RPL38, Uncharacterized protein in Cavia porcellus

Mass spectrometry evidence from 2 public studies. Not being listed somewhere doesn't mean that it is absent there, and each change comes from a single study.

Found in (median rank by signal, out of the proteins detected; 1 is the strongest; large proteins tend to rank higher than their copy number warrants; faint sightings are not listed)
• sclera  rank 1700 of 6100 (1 study)
• retina  rank 2300 of 6600 (1 study)
• choroid  rank 2300 of 6700 (1 study)

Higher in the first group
• left ventricle free wall of guinea pig hearts | aortic constriction plus isoproterenol heart failure vs sham control | 1.4× (n=4)